**Proteins in a mitochondria-enriched fraction of human umbilical vein endothelial cells infected with a virulent Acinetobacter baumannii isolate (1 to 283 of 2551)**

Primary human umbilical vein endothelial cells were infected for 16 hours at a multiplicity of 10 with a virulent, carbapenem-resistant Acinetobacter baumannii clinical isolate of the globally dominant international clone 2 carrying the OXA-23 carbapenemase. A. baumannii is a Gram-negative hospital pathogen that causes pneumonia and bloodstream infections. A crude mitochondrial pellet was prepared by differential centrifugation, native complexes were solubilised with digitonin and separated by blue native gel electrophoresis, and gel slices were analysed by mass spectrometry. Only human proteins are listed.

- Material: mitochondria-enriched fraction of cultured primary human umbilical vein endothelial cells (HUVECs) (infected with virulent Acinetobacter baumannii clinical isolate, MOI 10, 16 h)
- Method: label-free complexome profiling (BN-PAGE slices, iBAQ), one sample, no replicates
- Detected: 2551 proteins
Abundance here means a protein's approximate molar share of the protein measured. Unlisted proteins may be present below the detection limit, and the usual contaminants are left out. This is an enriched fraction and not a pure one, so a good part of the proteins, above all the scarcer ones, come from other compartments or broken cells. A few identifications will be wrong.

gene	name	share (%)	known_location
ACTG1	Actin, cytoplasmic 2	6.7	cytoplasm and cytoskeleton
GAPDH	Glyceraldehyde-3-phosphate dehydrogenase	2.9	cytoplasm and cytosol
VIM	Vimentin	2.5	cytoplasm and cytoskeleton
CD59	CD59 glycoprotein	1.7	cell membrane and secreted
SLC25A5	ADP/ATP translocase 2	1.7	mitochondrion and membrane
HSPE1	10 kDa heat shock protein, mitochondrial	1.4	mitochondrion
PDIA6	Protein disulfide-isomerase A6	1.3	endoplasmic reticulum and cell membrane
RPS20	Small ribosomal subunit protein uS10	1.3	cytoplasm
HSPD1	60 kDa heat shock protein, mitochondrial	1.3	mitochondrion
CD9	CD9 antigen	1.2	cell membrane and membrane
EEF1A1/EEF1A1P5	Elongation factor 1-alpha 1	1.2	cytoplasm and nucleus
PDIA3	Protein disulfide-isomerase A3	1.1	endoplasmic reticulum and melanosome
P4HB	Protein disulfide-isomerase	1.1	endoplasmic reticulum and melanosome
ANXA2/ANXA2P2	Annexin A2	1.1	secreted and extracellular space
ANXA5	Annexin A5	0.99	
RPL35	Large ribosomal subunit protein uL29	0.98	cytoplasm
HSPA5	Endoplasmic reticulum chaperone BiP	0.9	endoplasmic reticulum and melanosome
ATP5F1A	ATP synthase F(1) complex subunit alpha, mitochondrial	0.86	mitochondrion and cell membrane
PPIA	Peptidyl-prolyl cis-trans isomerase A	0.83	cytoplasm and secreted
ATP5F1B	ATP synthase F(1) complex subunit beta, mitochondrial	0.8	mitochondrion
RPS10/RPS10P5	Small ribosomal subunit protein eS10	0.79	cytoplasm and nucleus
RPL22	Large ribosomal subunit protein eL22	0.78	
MDH2	Malate dehydrogenase, mitochondrial	0.78	mitochondrion
RPSA	Small ribosomal subunit protein uS2	0.77	cell membrane and cytoplasm
RPS14	Small ribosomal subunit protein uS11	0.75	cytoplasm and nucleus
TXNDC5	Thioredoxin domain-containing protein 5	0.72	endoplasmic reticulum
TUBA1B	Tubulin alpha-1B chain	0.72	cytoplasm and cytoskeleton
HSP90B1	Endoplasmin	0.7	endoplasmic reticulum and sarcoplasmic reticulum lumen
RPS7	Small ribosomal subunit protein eS7	0.69	cytoplasm and cytoskeleton
RPS4X	Small ribosomal subunit protein eS4, X isoform	0.67	cytoplasm and nucleus
CFL1	Cofilin-1	0.67	nucleus and cytoplasm
RPS25	Small ribosomal subunit protein eS25	0.66	cytoplasm
ANXA1	Annexin A1	0.64	nucleus and cytoplasm
RPS24	Small ribosomal subunit protein eS24	0.63	cytoplasm and nucleus
TUBB4B	Tubulin beta-4B chain	0.59	cytoplasm and cytoskeleton
LGALS1	Galectin-1	0.58	secreted and extracellular space
RAP1B/RAP1BL	Ras-related protein Rap-1b	0.58	cell membrane and cytoplasm
YWHAZ	14-3-3 protein zeta/delta	0.54	cytoplasm and melanosome
RPS9	Small ribosomal subunit protein uS4	0.54	cytoplasm and nucleus
RPS18	Small ribosomal subunit protein uS13	0.54	cytoplasm
RPL13	Large ribosomal subunit protein eL13	0.51	cytoplasm
RPS26/RPS26P11	Small ribosomal subunit protein eS26	0.5	cytoplasm and cytosol
NPM1	Nucleophosmin	0.48	nucleus and nucleolus
YWHAE	14-3-3 protein epsilon	0.47	nucleus and cytoplasm
HSP90AB1	Heat shock protein HSP 90-beta	0.47	cytoplasm and melanosome
RPS19	Small ribosomal subunit protein eS19	0.45	cytoplasm and nucleus
RPS8	Small ribosomal subunit protein eS8	0.44	cytoplasm and membrane
RPS16	Small ribosomal subunit protein uS9	0.43	cytoplasm and nucleus
HMGA1	High mobility group protein HMG-I/HMG-Y	0.42	nucleus and chromosome
RPL18	Large ribosomal subunit protein eL18	0.42	cytoplasm and cytosol
RPS13	Small ribosomal subunit protein uS15	0.42	cytoplasm and nucleus
SERPINH1	Serpin H1	0.41	endoplasmic reticulum
ANXA6	Annexin A6	0.41	cytoplasm and melanosome
RPS12	Small ribosomal subunit protein eS12	0.41	cytoplasm and nucleus
ATP5F1D	ATP synthase F(1) complex subunit delta, mitochondrial	0.39	mitochondrion
RPS3	Small ribosomal subunit protein uS3	0.38	cytoplasm and nucleus
RPL38	Large ribosomal subunit protein eL38	0.38	cytoplasm
SLC25A3	Solute carrier family 25 member 3	0.38	mitochondrion
RPS11	Small ribosomal subunit protein uS17	0.37	cytoplasm and nucleus
PFN1	Profilin-1	0.34	cytoplasm and cytoskeleton
TAGLN2	Transgelin-2	0.32	
HSPA8	Heat shock cognate 71 kDa protein	0.32	cytoplasm and melanosome
ALDOA	Fructose-bisphosphate aldolase A	0.32	cytoplasm and myofibril
LDHB	L-lactate dehydrogenase B chain	0.31	cytoplasm and mitochondrion
PPIB	Peptidyl-prolyl cis-trans isomerase B	0.31	virion and endoplasmic reticulum
RAB5C	Ras-related protein Rab-5C	0.31	cell membrane and early endosome membrane
PDIA4	Protein disulfide-isomerase A4	0.3	endoplasmic reticulum and melanosome
RALA	Ras-related protein Ral-A	0.3	cell membrane and cleavage furrow
PRDX1	Peroxiredoxin-1	0.3	cytoplasm and melanosome
EEF2	Elongation factor 2	0.3	cytoplasm and nucleus
RPS15A	40S ribosomal protein S15a	0.28	
RPS3A	Small ribosomal subunit protein eS1	0.28	cytoplasm and nucleus
ATP5PO	ATP synthase peripheral stalk subunit OSCP, mitochondrial	0.27	mitochondrion
HSPA9	Stress-70 protein, mitochondrial	0.27	mitochondrion and nucleus
RAB11B	Ras-related protein Rab-11B	0.26	recycling endosome membrane and cytoplasmic vesicle
RAB7A	Ras-related protein Rab-7a	0.25	cytoplasmic vesicle and phagosome membrane
RPL29	Large ribosomal subunit protein eL29	0.25	cytoplasm
RPL8	Large ribosomal subunit protein uL2	0.25	cytoplasm
GNB1	Guanine nucleotide-binding protein G(I)/G(S)/G(T) subunit beta-1	0.24	
RACK1	Small ribosomal subunit protein RACK1	0.24	cell membrane and cytoplasm
HMGB1	High mobility group protein B1	0.24	nucleus and chromosome
SUMO2/SUMO4/SUMO3	Small ubiquitin-related modifier 2	0.24	nucleus and pml body
RPS6	Small ribosomal subunit protein eS6	0.24	cytoplasm and nucleus
ATP5F1C	ATP synthase F(1) complex subunit gamma, mitochondrial	0.24	mitochondrion
RPS27A/UBC	Ubiquitin-ribosomal protein eS31 fusion protein	0.23	cytoplasm and nucleus
RAB1B/RAB1C	Ras-related protein Rab-1B	0.23	cytoplasm and membrane
ARF1/ARF3	ADP-ribosylation factor 1	0.22	Golgi and synapse
RAN	GTP-binding nuclear protein Ran	0.22	nucleus and cytoplasm
HNRNPD	Heterogeneous nuclear ribonucleoprotein D0	0.22	nucleus and cytoplasm
VDAC1	Non-selective voltage-gated ion channel VDAC1	0.22	mitochondrion and cell membrane
TUBB	Tubulin beta chain	0.22	cytoplasm and cytoskeleton
CKAP4	Cytoskeleton-associated protein 4	0.21	endoplasmic reticulum and cell membrane
ACAT1	Acetyl-CoA acetyltransferase, mitochondrial	0.21	mitochondrion
HADHB	Trifunctional enzyme subunit beta, mitochondrial	0.21	mitochondrion and endoplasmic reticulum
HNRNPA2B1	Heterogeneous nuclear ribonucleoproteins A2/B1	0.21	nucleus and nucleoplasm
HNRNPK	Heterogeneous nuclear ribonucleoprotein K	0.21	cytoplasm and nucleus
GNAI2	Guanine nucleotide-binding protein G(i) subunit alpha-2	0.2	cytoplasm and cytoskeleton
FABP5	Fatty acid-binding protein 5	0.2	cytoplasm and nucleus
DAD1	Dolichyl-diphosphooligosaccharide--protein glycosyltransferase subunit DAD1	0.2	endoplasmic reticulum
RPL23A	Large ribosomal subunit protein uL23	0.2	cytoplasm and nucleus
PTBP1	Polypyrimidine tract-binding protein 1	0.2	nucleus
RPL23	Large ribosomal subunit protein uL14	0.2	cytoplasm
PGAM1/PGAM2	Phosphoglycerate mutase 1	0.2	
CD63	CD63 antigen	0.2	cell membrane and lysosome
MSN	Moesin	0.2	cell membrane and cytoplasm
RPS2	Small ribosomal subunit protein uS5	0.19	cytoplasm and nucleus
VAT1	Synaptic vesicle membrane protein VAT-1 homolog	0.19	cytoplasm and mitochondrion
EIF4A1	Eukaryotic initiation factor 4A-I	0.19	cytoplasm and perinuclear region
SHMT2	Serine hydroxymethyltransferase, mitochondrial	0.19	mitochondrion and cytoplasm
GANAB	Neutral alpha-glucosidase AB	0.19	endoplasmic reticulum and Golgi
FAU	Ubiquitin-like FUBI-ribosomal protein eS30 fusion protein	0.19	cytoplasm and nucleus
H2AC20/H2AC18/H2AC14/…	Histone H2A type 2-C	0.19	nucleus and chromosome
LDHA	L-lactate dehydrogenase A chain	0.19	cytoplasm
VDAC2	Non-selective voltage-gated ion channel VDAC2	0.18	mitochondrion and membrane
CS	Citrate synthase, mitochondrial	0.18	mitochondrion
GRPEL1	GrpE protein homolog 1, mitochondrial	0.18	mitochondrion
BSG	Basigin	0.18	melanosome and cell membrane
CALR	Calreticulin	0.18	endoplasmic reticulum and cytoplasm
PRXL2A	Peroxiredoxin-like 2A	0.18	cytoplasm and secreted
RPL24	Large ribosomal subunit protein eL24	0.17	cytoplasm
OAT	Ornithine aminotransferase, mitochondrial	0.17	mitochondrion
HSP90AA1	Heat shock protein HSP 90-alpha	0.17	nucleus and cytoplasm
SET/SETSIP	Protein SET	0.17	cytoplasm and cytosol
MT-CO2	Cytochrome c oxidase subunit 2	0.17	mitochondrion
RPL27A	Large ribosomal subunit protein uL15	0.17	cytoplasm
SOD2	Superoxide dismutase [Mn], mitochondrial	0.16	mitochondrion
COX4I1	Cytochrome c oxidase subunit 4 isoform 1, mitochondrial	0.16	mitochondrion
PRDX3	Thioredoxin-dependent peroxide reductase, mitochondrial	0.16	mitochondrion and cytoplasm
YBX1	Y-box-binding protein 1	0.16	cytoplasm and nucleus
COX5B	Cytochrome c oxidase subunit 5B, mitochondrial	0.16	mitochondrion
NACA	Nascent polypeptide-associated complex subunit alpha	0.15	cytoplasm and nucleus
SLC25A6	ADP/ATP translocase 3	0.15	mitochondrion and membrane
PGK1	Phosphoglycerate kinase 1	0.15	cytoplasm and cytosol
CLIC1	Chloride intracellular channel protein 1	0.15	nucleus and cytoplasm
HSD17B10	3-hydroxyacyl-CoA dehydrogenase type-2	0.15	mitochondrion
NRAS	GTPase NRas	0.15	cell membrane and Golgi
RPS23	Small ribosomal subunit protein uS12	0.15	cytoplasm and cytosol
TUFM	Elongation factor Tu, mitochondrial	0.15	mitochondrion
TGM2	Protein-glutamine gamma-glutamyltransferase 2	0.15	cytoplasm and cytosol
RPL17	Large ribosomal subunit protein uL22	0.15	cytoplasm
TPD52L2	Tumor protein D54	0.14	
ATP5MG	ATP synthase F(0) complex subunit g, mitochondrial	0.14	mitochondrion
EEF1D	Elongation factor 1-delta	0.14	nucleus
EIF5A/EIF5AL1	Eukaryotic translation initiation factor 5A-1	0.14	cytoplasm and nucleus
SCP2	Sterol carrier protein 2	0.14	peroxisome and cytoplasm
ETFB	Electron transfer flavoprotein subunit beta	0.14	mitochondrion
SFXN1	Sideroflexin-1	0.14	mitochondrion
SSBP1	Single-stranded DNA-binding protein, mitochondrial	0.14	mitochondrion
RPL31	Large ribosomal subunit protein eL31	0.14	cytoplasm
RPL11	Large ribosomal subunit protein uL5	0.14	nucleus and nucleolus
RPS5	Small ribosomal subunit protein uS7	0.13	cytoplasm and nucleus
ATP5MJ	ATP synthase F(0) complex subunit j, mitochondrial	0.13	mitochondrion
RAC2	Ras-related C3 botulinum toxin substrate 2	0.13	cytoplasm
BTF3	Transcription factor BTF3	0.13	cytoplasm and nucleus
RAB10	Ras-related protein Rab-10	0.13	cytoplasmic vesicle membrane and Golgi
NME2	Nucleoside diphosphate kinase B	0.13	cytoplasm and cell projection
TSPO	Translocator protein	0.13	mitochondrion
FIS1	Mitochondrial fission 1 protein	0.13	mitochondrion and peroxisome
LRPPRC	Leucine-rich PPR motif-containing protein, mitochondrial	0.13	mitochondrion and nucleus
PKM	Pyruvate kinase PKM	0.12	cytoplasm and nucleus
YWHAH	14-3-3 protein eta	0.12	
VCP	Transitional endoplasmic reticulum ATPase	0.12	cytoplasm and cytosol
MCAM	Cell surface glycoprotein MUC18	0.12	membrane
S100A6	Protein S100-A6	0.12	nucleus and cytoplasm
RPL32	Large ribosomal subunit protein eL32	0.12	cytoplasm
RPS27	Small ribosomal subunit protein eS27	0.12	cytoplasm and nucleus
HADHA	Trifunctional enzyme subunit alpha, mitochondrial	0.12	mitochondrion
AK3	GTP:AMP phosphotransferase AK3, mitochondrial	0.12	mitochondrion
RPL9	Large ribosomal subunit protein uL6	0.12	cytoplasm
PRDX6	Peroxiredoxin-6	0.12	cytoplasm and lysosome
STMN1	Stathmin	0.11	cytoplasm and cytoskeleton
RPL10	Large ribosomal subunit protein uL16	0.11	cytoplasm
ETFA	Electron transfer flavoprotein subunit alpha, mitochondrial	0.11	mitochondrion
ERO1A	ERO1-like protein alpha	0.11	endoplasmic reticulum and Golgi
YWHAG	14-3-3 protein gamma	0.11	cytoplasm and cytosol
APMAP	Adipocyte plasma membrane-associated protein	0.11	membrane
GNB2	Guanine nucleotide-binding protein G(I)/G(S)/G(T) subunit beta-2	0.11	cytoplasm and perinuclear region
SYNGR2	Synaptogyrin-2	0.11	cytoplasmic vesicle membrane and cytoplasmic vesicle
HMGB2	High mobility group protein B2	0.11	nucleus and chromosome
MYL6	Myosin light polypeptide 6	0.11	
ALDH2	Aldehyde dehydrogenase, mitochondrial	0.11	mitochondrion
IDH2	Isocitrate dehydrogenase [NADP], mitochondrial	0.11	mitochondrion
CHCHD2/CHCHD2P9	Coiled-coil-helix-coiled-coil-helix domain-containing protein 2	0.11	nucleus and mitochondrion
FAM162A	Protein FAM162A	0.1	mitochondrion
ECHS1	Enoyl-CoA hydratase, mitochondrial	0.1	mitochondrion
RPN2	Dolichyl-diphosphooligosaccharide--protein glycosyltransferase subunit 2	0.1	endoplasmic reticulum
RPL14	Large ribosomal subunit protein eL14	0.1	cytoplasm
RPL21	Large ribosomal subunit protein eL21	0.099	cytoplasm and cytosol
NCL	Nucleolin	0.099	nucleus and nucleolus
RPS29	Small ribosomal subunit protein uS14	0.099	cytoplasm and cytosol
PCBP1	Poly(rC)-binding protein 1	0.098	nucleus and cytoplasm
ARL6IP5	PRA1 family protein 3	0.097	endoplasmic reticulum and cell membrane
MARCKS	Myristoylated alanine-rich C-kinase substrate	0.097	cell membrane and cytoplasm
ENO1	Alpha-enolase	0.096	cytoplasm and cell membrane
PFKP	ATP-dependent 6-phosphofructokinase, platelet type	0.096	cytoplasm
PCBP2/PCBP3	Poly(rC)-binding protein 2	0.095	nucleus and cytoplasm
SLIRP	SRA stem-loop-interacting RNA-binding protein, mitochondrial	0.095	mitochondrion and nucleus
FH	Fumarate hydratase, mitochondrial	0.093	mitochondrion and cytoplasm
CCT8	T-complex protein 1 subunit theta	0.093	cytoplasm and cytoskeleton
RPL26	Large ribosomal subunit protein uL24	0.093	cytoplasm
MDH1	Malate dehydrogenase, cytoplasmic	0.091	cytoplasm and cytosol
UBE2N/UBE2NL	Ubiquitin-conjugating enzyme E2 N	0.091	nucleus and cytoplasm
HNRNPA1/HNRNPA1L3/HNRNPA1L2	Heterogeneous nuclear ribonucleoprotein A1	0.09	nucleus and cytoplasm
RCN1	Reticulocalbin-1	0.09	endoplasmic reticulum
AK2	Adenylate kinase 2, mitochondrial	0.088	mitochondrion
GSTP1	Glutathione S-transferase P	0.088	cytoplasm and mitochondrion
LAMP1	Lysosome-associated membrane glycoprotein 1	0.088	lysosome and endosome membrane
RPL27	Large ribosomal subunit protein eL27	0.086	cytoplasm and cytosol
RPS21	Small ribosomal subunit protein eS21	0.086	cytoplasm and cytosol
ICAM2	Intercellular adhesion molecule 2	0.084	membrane and cell projection
TRAP1	Heat shock protein 75 kDa, mitochondrial	0.083	mitochondrion
YWHAB	14-3-3 protein beta/alpha	0.083	cytoplasm and melanosome
CYB5R3	NADH-cytochrome b5 reductase 3	0.083	endoplasmic reticulum and mitochondrion
RAB2A	Ras-related protein Rab-2A	0.081	endoplasmic reticulum and melanosome
RPLP2	Large ribosomal subunit protein P2	0.08	
ATP1A1	Sodium/potassium-transporting ATPase subunit alpha-1	0.08	cell membrane and basolateral cell membrane
GNG12	Guanine nucleotide-binding protein G(I)/G(S)/G(O) subunit gamma-12	0.079	cell membrane
SERBP1	SERPINE1 mRNA-binding protein 1	0.077	cytoplasm and nucleus
SFXN3	Sideroflexin-3	0.077	mitochondrion
ALDH18A1	Delta-1-pyrroline-5-carboxylate synthase	0.076	mitochondrion
GLS	Glutaminase kidney isoform, mitochondrial	0.076	mitochondrion and cytoplasm
DPM3	Dolichol-phosphate mannosyltransferase subunit 3	0.075	endoplasmic reticulum
HSPB1	Heat shock protein beta-1	0.075	cytoplasm and nucleus
SEC61A1/SEC61A2	Protein transport protein Sec61 subunit alpha isoform 1	0.075	endoplasmic reticulum
FLNB	Filamin-B	0.074	cytoplasm and cell cortex
CDC42	Cell division control protein 42 homolog	0.073	cell membrane and cytoplasm
EEF1G	Elongation factor 1-gamma	0.073	
ITGB1	Integrin beta-1	0.072	cell membrane and cell projection
ANPEP	Aminopeptidase N	0.072	cell membrane
ATP5F1EP2/ATP5F1E	ATP synthase subunit epsilon-like protein, mitochondrial	0.072	mitochondrion
RPN1	Dolichyl-diphosphooligosaccharide--protein glycosyltransferase subunit 1	0.071	endoplasmic reticulum and melanosome
GSTO1	Glutathione S-transferase omega-1	0.07	cytoplasm and cytosol
ATP1B3	Sodium/potassium-transporting ATPase subunit beta-3	0.07	apical cell membrane and basolateral cell membrane
TMX1	Thioredoxin-related transmembrane protein 1	0.07	endoplasmic reticulum and mitochondrion
SURF4	Surfeit locus protein 4	0.069	endoplasmic reticulum and Golgi
RPL34	Large ribosomal subunit protein eL34	0.069	cytoplasm and cytosol
MYADM	Myeloid-associated differentiation marker	0.069	membrane
PMPCB	Mitochondrial-processing peptidase subunit beta	0.068	mitochondrion
CAPNS1	Calpain small subunit 1	0.068	cytoplasm and cell membrane
UQCRC2	Cytochrome b-c1 complex subunit 2, mitochondrial	0.067	mitochondrion
MARCKSL1	MARCKS-related protein	0.066	cytoplasm and cytoskeleton
RPL13A	Large ribosomal subunit protein uL13	0.066	cytoplasm
RPL22L1	Ribosomal protein eL22-like	0.065	
AHCY	Adenosylhomocysteinase	0.064	cytoplasm and melanosome
PHB2	Prohibitin-2	0.064	mitochondrion and cytoplasm
ARPC4	Actin-related protein 2/3 complex subunit 4	0.064	cytoplasm and cytoskeleton
ATP5MK	ATP synthase F(0) complex subunit k, mitochondrial	0.063	mitochondrion
TALDO1	Transaldolase	0.062	nucleus and cytoplasm
TMEM109	Voltage-gated monoatomic cation channel TMEM109	0.062	nucleus and endoplasmic reticulum
PSMB1	Proteasome subunit beta type-1	0.062	cytoplasm and nucleus
ANP32A	Acidic leucine-rich nuclear phosphoprotein 32 family member A	0.062	nucleus and cytoplasm
RPL30	Large ribosomal subunit protein eL30	0.062	cytoplasm
ACO2	Aconitate hydratase, mitochondrial	0.062	mitochondrion
CAVIN1	Caveolae-associated protein 1	0.061	membrane and caveola
RAB6A	Ras-related protein Rab-6A	0.06	Golgi and cytoplasmic vesicle
TMED9	Transmembrane emp24 domain-containing protein 9	0.06	endoplasmic reticulum and Golgi
RPS28	Small ribosomal subunit protein eS28	0.06	cytoplasm and cytosol
XRCC6	X-ray repair cross-complementing protein 6	0.06	nucleus and chromosome
TPT1	Translationally-controlled tumor protein	0.06	cytoplasm
PGRMC2	Membrane-associated progesterone receptor component 2	0.059	membrane and nucleus
TPM3	Tropomyosin 3	0.059	
BASP1	Brain acid soluble protein 1	0.058	cell membrane and cell projection
HYOU1	Hypoxia up-regulated protein 1	0.058	endoplasmic reticulum
RPL19	Large ribosomal subunit protein eL19	0.057	cytoplasm
CLIC4	Chloride intracellular channel protein 4	0.057	cytoplasm and cytoskeleton
COX6C	Cytochrome c oxidase subunit 6C	0.057	mitochondrion
SRSF6	Serine/arginine-rich splicing factor 6	0.057	nucleus
PSMA3	Proteasome subunit alpha type-3	0.057	cytoplasm and nucleus
LGALS3	Galectin-3	0.056	cytoplasm and nucleus
SLC25A11	Mitochondrial 2-oxoglutarate/malate carrier protein	0.056	mitochondrion
H1-5	Histone H1.5	0.056	nucleus and chromosome
TUBB6	Tubulin beta-6 chain	0.056	cytoplasm and cytoskeleton
ERP29	Endoplasmic reticulum resident protein 29	0.056	endoplasmic reticulum and melanosome
VAMP3/VAMP2	Vesicle-associated membrane protein 3	0.056	early endosome membrane and recycling endosome membrane
PRKCSH	Glucosidase 2 subunit beta	0.056	endoplasmic reticulum
TMEM33	Transmembrane protein 33	0.056	endoplasmic reticulum and melanosome
CCT6A	T-complex protein 1 subunit zeta	0.055	cytoplasm
H1-2	Histone H1.2	0.055	nucleus and chromosome
TIMM50	Mitochondrial import inner membrane translocase subunit TIM50	0.055	mitochondrion and nucleus
IVD	Isovaleryl-CoA dehydrogenase, mitochondrial	0.054	mitochondrion
ACTN4	Alpha-actinin-4	0.054	nucleus and cytoplasm
NNT	NAD(P) transhydrogenase, mitochondrial	0.054	mitochondrion
LASP1	LIM and SH3 domain protein 1	0.054	cytoplasm and cell cortex

Cytosolic ribosomal proteins of the small and large subunits, GAPDH, tubulins and 14-3-3 proteins are prominent, alongside endoplasmic reticulum chaperones and protein disulfide-isomerases. ATP synthase subunits and the mitochondrial chaperonin remain among the more abundant proteins. Because the preparation is a crude fraction, the mix of organelles it contains can shift when infection damages the cells. Values are each protein's share of the sample's summed abundance, not absolute amounts, so a loss of mitochondrial proteins raises the shares of all others.